# HIVEP2 Transcription factor HIVEP2 in Homo sapiens

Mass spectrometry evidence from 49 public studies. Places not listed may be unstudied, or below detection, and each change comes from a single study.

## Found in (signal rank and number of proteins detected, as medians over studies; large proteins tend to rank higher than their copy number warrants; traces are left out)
* aortic smooth muscle cells; #1600 of 5300 (1 study)
* A549 cells (Homo sapiens with Influenza A virus); #3100 of 8600 (1 study)
* SEM cells; #3200 of 8100 (1 study)
* OCI-Ly1 cells; #3200 of 7900 (1 study)
* cortical organoids; #2800 of 6100 (1 study)
* SUM159PT cells; #3300 of 7200 (1 study)
* cardiac endothelial cells; #3600 of 8400 (1 study)
* blood outgrowth endothelial cells; #3700 of 8300 (1 study)
* liver endothelial cells; #3800 of 8400 (1 study)
* HUVEC; #3900 of 8500 (1 study)
* fibroblasts; #3600 of 7300 (1 study)
* Jurkat cells; #3800 of 8100 (2 studies, 3200 to 4500)
* fibroblasts (Homo sapiens with Murine respirovirus); #3800 of 7300 (1 study)
* mesenchymal stem cells; #3500 of 6300 (1 study)
* HFFF2 cells; #3700 of 6700 (1 study)
* brain endothelial cells; #4300 of 8500 (1 study)
* NALM-6 cells; #4300 of 8100 (1 study)
* NCI-H929 cells; #4500 of 8500 (1 study)
* memory T cells; #3600 of 5500 (1 study)
* HFFF2 cells (Homo sapiens with Human betaherpesvirus 5); #4000 of 6800 (1 study)
* naive T cells; #3600 of 5400 (1 study)
* kidney endothelial cells; #4600 of 8500 (1 study)
* lung endothelial cells; #4600 of 8500 (1 study)
* urothelial cells (Homo sapiens with BK polyomavirus); #4300 of 7500 (1 study)
* urothelial cells; #4400 of 7500 (1 study)
* aortic endothelial cells; #4900 of 8600 (1 study)
* peripheral blood mononuclear cells; #4100 of 5900 (1 study)
* pancreatic cancer cells; #4300 of 6300 (1 study)
* RCC4 cells; #4400 of 6300 (1 study)
* RC-K8 cells; #4900 of 7800 (1 study)
* PC-3 cells; #5400 of 9000 (1 study)
* iPSC-derived cardiomyocytes; #6000 of 11000 (1 study)
* renal proximal tubular epithelial cells; #5100 of 7500 (1 study)
* SH-SY5Y cells; #5400 of 8400 (2 studies, 4800 to 6000)
* renal proximal tubular epithelial cells (Homo sapiens with BK polyomavirus); #5200 of 7500 (1 study)
* HT-1080 cells; #5700 of 8900 (1 study)
* LNCaP cells; #5800 of 8800 (1 study)
* kidney tubular epithelial cells; #6300 of 9200 (1 study)
* NCI-H660 cells; #6600 of 9500 (1 study)

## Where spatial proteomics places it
* cytosol (UniProt gives nucleus); SGBS adipocytes
* nucleus; SGBS preadipocytes

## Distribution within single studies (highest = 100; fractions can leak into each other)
* SK-BR-3 cells 100, BT-549 cells 75, HCC1187 cells 64, HCC1569 cells 60, down to MCF7 cells 49
* SUM149PT cells 100, HCC1143 cells 99, BT-20 cells 83, MDA-MB-157 cells 82, down to CAL-51 cells 53
* SUP-B15 cells 100, NALM-16 cells 80, COG-LL-319h cells 72, NALL-1 cells 71, down to A3 cells 29

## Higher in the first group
* interferon gamma vs untreated — cultured human brain endothelial cells — 1.8x (n=3)
* cortical organoids (IDMA medium) vs undifferentiated iPSCs — 10-week cortical organoids differentiated from human induced pluripotent stem cells vs human induced pluripotent stem cells (UCLiOO017-A-1 line) — quantified only in IDMA organoid (n=3)
* cortical organoids (BrainPhys medium) vs undifferentiated iPSCs — 10-week cortical organoids differentiated from human induced pluripotent stem cells vs human induced pluripotent stem cells (UCLiOO017-A-1 line) — quantified only in BrainPhys organoid (n=3)
* MLN4924 vs DMSO in complete medium — human HEK293T cells — 1.8x (n=4)
* 10 mM FAC with copper vs untreated — human Huh7 hepatoma cells — quantified only in 10 mM Cu-FAC (n=4)
* day 4 vs day 0 of neuronal differentiation — H9 human embryonic stem cells differentiating into induced neurons by NGN2 induction — 2.2x (n=2)
* day 6 vs day 0 of neuronal differentiation — H9 human embryonic stem cells differentiating into induced neurons by NGN2 induction — 2.9x (n=2)
* day 8 vs day 0 of neuronal differentiation — H9 human embryonic stem cells differentiating into induced neurons by NGN2 induction — 5.1x (n=2)
* day 10 vs day 0 of neuronal differentiation — H9 human embryonic stem cells differentiating into induced neurons by NGN2 induction — 5.6x (n=2)
* day 12 vs day 0 of neuronal differentiation — H9 human embryonic stem cells differentiating into induced neurons by NGN2 induction — 3.2x (n=2)
* ALKAL2 (24 h) vs untreated — human NB1 neuroblastoma cells — 1.4x (n=2)
* compound T (48 h) vs DMSO — human PC3 cells — 2x (n=3)
* ZNF217 knockout vs wild type — human RC-K8 lymphoma cell clones — 1.4x (n=4)

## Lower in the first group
* LPS (24 h) vs untreated — differentiated polarized monolayers of human ARPE-19 cells — 1.3x (n=3)
* EBV infection (2 days) vs uninfected — primary B cells isolated from human peripheral blood and cultured — 1.4x (n=3)
* EBV infection (4 days) vs uninfected — primary B cells isolated from human peripheral blood and cultured — 1.9x (n=3)
* EBV infection (7 days) vs uninfected — primary B cells isolated from human peripheral blood and cultured — 2.7x (n=3)
* EBV infection (14 days) vs uninfected — primary B cells isolated from human peripheral blood and cultured — 2.9x (n=3)
* EBV infection (28 days) vs uninfected — primary B cells isolated from human peripheral blood and cultured — 2.7x (n=3)
* serum starvation (0.01% FBS, 1 day) vs complete medium — proliferative early-passage human IMR90 lung fibroblasts — 2.2x (n=3)
* iPSC 201B7 vs parental dermal fibroblasts — human induced pluripotent stem cells 201B7 vs human dermal fibroblasts HDF1388 in culture — quantified only in Fibroblasts (n=3)
* VZV infection (22 h) vs uninfected — human SK-N-BE2 neuroblastoma cells — 1.9x (n=4)
* VZV infection (30 h) vs uninfected — human SK-N-BE2 neuroblastoma cells — 1.7x (n=4)
* temozolomide for 6 days vs untreated — human U251 glioblastoma cells under continuous temozolomide treatment — quantified only in Day 0 (n=5)
* temozolomide for 10 days vs untreated — human U251 glioblastoma cells under continuous temozolomide treatment — quantified only in Day 0 (n=5)

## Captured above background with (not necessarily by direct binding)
* anti-SND1 pull-down vs IgG, SARS-CoV-2 infected cells — co-immunoprecipitations from human A549-ACE2 cells — 2.4x (n=2)
* TYK2-TurboID vs TurboID-GFP-NES, no IFN-α2 — streptavidin pull-downs of biotinylated proteins from human MRC-5/hTERT lung fibroblasts expressing TurboID fusions — quantified only in TYK2 0 min (n=3)
* TYK2-TurboID vs TurboID-GFP-NES, both with IFN-α2 for 20 min — streptavidin pull-downs of biotinylated proteins from human MRC-5/hTERT lung fibroblasts expressing TurboID fusions — quantified only in TYK2 20 min (n=3)
* myc-BirA*-TLE1 proximity labelling vs myc-BirA* alone — streptavidin pull-downs from human U2OS cells expressing myc-BirA* constructs — 3.3x (n=2)
* myc-BirA*-TLE3 proximity labelling vs myc-BirA* alone — streptavidin pull-downs from human U2OS cells expressing myc-BirA* constructs — 6.5x (n=2)

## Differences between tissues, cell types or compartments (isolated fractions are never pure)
* membrane/organelle fraction vs cytosol, resting cells — Homo sapiens CD4+ T cells — 1.8x lower (n=3)

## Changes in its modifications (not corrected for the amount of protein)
* S1070 phosphorylation (P31629): 10% serum (10 min) vs untreated — human DLD-1 cells — 6.5x lower (n=4)
* S1085 phosphorylation (P31629): 30 min anti-IgM stimulation vs unstimulated, both with DMSO solvent — human BL-2 Burkitt lymphoma cells — 2.2x lower (n=2)
* S163+S166 phosphorylation (P31629): 10 µM KBU2046 (4 h) vs vehicle — human PC3 prostate cancer cells — 2.3x higher (n=3)
* S166 phosphorylation (P31629): 10% serum (10 min) vs untreated — human BT-474 cells — 25x lower (n=4)
* S166 phosphorylation (P31629): 10% serum (10 min) vs untreated — human cardiac myocytes (HCM) in culture — 1.7x lower (n=4)
* S166 phosphorylation (P31629): 10% serum (10 min) vs untreated — human DLD-1 cells — 19x lower (n=4)
* S2118 phosphorylation (P31629): 30 min anti-IgM stimulation vs unstimulated, both with DMSO solvent — human BL-2 Burkitt lymphoma cells — 2.5x lower (n=2)
* S2297 phosphorylation (P31629): 10% serum (10 min) vs untreated — human cardiac myocytes (HCM) in culture — 2.1x lower (n=4)
* S2301 phosphorylation (P31629): 10% serum (10 min) vs untreated — human cardiac myocytes (HCM) in culture — 2.1x lower (n=4)
* S296 phosphorylation (P31629): 10% serum (10 min) vs untreated — human cardiac myocytes (HCM) in culture — 5x lower (n=4)
* S314 phosphorylation (P31629): 10% serum (10 min) vs untreated — human BT-474 cells — 4.4x lower (n=4)
* S314 phosphorylation (P31629): 10% serum (10 min) vs untreated — human cardiac myocytes (HCM) in culture — 2.1x lower (n=4)
* S314 phosphorylation (P31629): 10% serum (10 min) vs untreated — human DLD-1 cells — 1.9x lower (n=4)
* S389 phosphorylation (P31629): 10% serum (10 min) vs untreated — human BT-474 cells — 42x higher (n=4)
* S392 phosphorylation (P31629): 10% serum (10 min) vs untreated — human BT-474 cells — 8.8x lower (n=4)
* S406 phosphorylation (P31629): 10% serum (10 min) vs untreated — human DLD-1 cells — 3.5x lower (n=4)
* S41 phosphorylation (P31629): 10% serum (10 min) vs untreated — human cardiac myocytes (HCM) in culture — 1.9x lower (n=4)
* S420 phosphorylation (P31629): 10% serum (10 min) vs untreated — human cardiac myocytes (HCM) in culture — 19x lower (n=4)
* S439 phosphorylation (P31629): 10% serum (10 min) vs untreated — human cardiac myocytes (HCM) in culture — 4.4x lower (n=4)
* S526 phosphorylation (P31629): 10% serum (10 min) vs untreated — human cardiac myocytes (HCM) in culture — 6.5x lower (n=4)
* S565 phosphorylation (P31629): 30 min anti-IgM stimulation vs unstimulated, both with DMSO solvent — human BL-2 Burkitt lymphoma cells — 6.4x lower (n=2)
* S565 phosphorylation (P31629): DYRK1B-SFB overexpression (doxycycline, 36 h) vs DYRK1B control line — human RPE1 epithelial cells — 1.5x lower (n=2)
* S619 phosphorylation (P31629): DYRK1A(WT)-SFB overexpression vs parental — human RPE-1 retinal pigment epithelial cells — 1.3x lower (n=4)
* S619 phosphorylation (P31629): kinase-dead DYRK1A(K188R)-SFB vs wild-type DYRK1A-SFB overexpression — human RPE-1 retinal pigment epithelial cells — 1.7x higher (n=4)
* S71 phosphorylation (P31629): USP7 inhibitor (4 h) vs untreated — human retinal pigment epithelial cells — 1.5x higher (n=2)
* S71 phosphorylation (P31629): okadaic acid vs untreated — human retinal pigment epithelial cells — 1.3x higher (n=3)
* S769 phosphorylation (P31629): 10% serum (10 min) vs untreated — human BT-474 cells — 1.9x lower (n=4)
* S769 phosphorylation (P31629): 10% serum (10 min) vs untreated — human ML-1 cells — 3.7x lower (n=4)
* S771 phosphorylation (P31629): 10% serum (10 min) vs untreated — human BT-474 cells — 4.8x lower (n=4)
* S771 phosphorylation (P31629): 10% serum (10 min) vs untreated — human cardiac myocytes (HCM) in culture — 3.7x lower (n=4)
* S771 phosphorylation (P31629): 10% serum (10 min) vs untreated — human DLD-1 cells — 88x lower (n=4)
* S771 phosphorylation (P31629): 10% serum (10 min) vs untreated — human HaCaT cells — 27x lower (n=4)
* S771 phosphorylation (P31629): 10% serum (10 min) vs untreated — human ML-1 cells — 4.6x lower (n=4)
* S819 phosphorylation (P31629): 10% serum (10 min) vs untreated — human cardiac myocytes (HCM) in culture — 3.4x lower (n=4)
* S819 phosphorylation (P31629): 10% serum (10 min) vs untreated — human HaCaT cells — 2.9x lower (n=4)
* S873 phosphorylation (P31629): 10% serum (10 min) vs untreated — human BT-474 cells — 17x higher (n=4)
* S873 phosphorylation (P31629): 10% serum (10 min) vs untreated — human cardiac myocytes (HCM) in culture — 3.8x lower (n=4)
* T2340 phosphorylation (P31629): 10% serum (10 min) vs untreated — human cardiac myocytes (HCM) in culture — 25x lower (n=4)
* T2340 phosphorylation (P31629): DYRK1A(WT)-SFB overexpression vs parental — human RPE-1 retinal pigment epithelial cells — 2x higher (n=4)
* T926 phosphorylation (P31629): 10% serum (10 min) vs untreated — human BT-474 cells — 3.3x lower (n=4)
* T926 phosphorylation (P31629): 10% serum (10 min) vs untreated — human cardiac myocytes (HCM) in culture — 2.9x lower (n=4)
* T926 phosphorylation (P31629): 10% serum (10 min) vs untreated — human DLD-1 cells — 4.1x lower (n=4)
* T926 phosphorylation (P31629): DYRK1A(WT)-SFB overexpression vs parental — human RPE-1 retinal pigment epithelial cells — 1.6x lower (n=4)
* Y344 phosphorylation (P31629): 10% serum (10 min) vs untreated — human cardiac myocytes (HCM) in culture — 4.6x lower (n=4)
* Y519 phosphorylation (P31629): 10% serum (10 min) vs untreated — human cardiac myocytes (HCM) in culture — 16x higher (n=4)